# PF3D7_1414400 Serine/threonine-protein phosphatase in Plasmodium falciparum

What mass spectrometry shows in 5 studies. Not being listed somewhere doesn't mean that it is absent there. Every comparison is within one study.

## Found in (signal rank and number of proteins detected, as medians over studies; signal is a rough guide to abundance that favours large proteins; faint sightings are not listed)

stage V gametocytes	rank 220 of 2300 (1 study)
cultured cells	rank 520 of 3800 (2 studies, 350 to 690)
asexual blood stage (Plasmodium falciparum with Homo sapiens)	rank 730 of 5900 (1 study)
gametocytes	rank 1300 of 4300 (1 study)
cultured cells (Plasmodium falciparum with Homo sapiens)	rank 1100 of 2500 (1 study)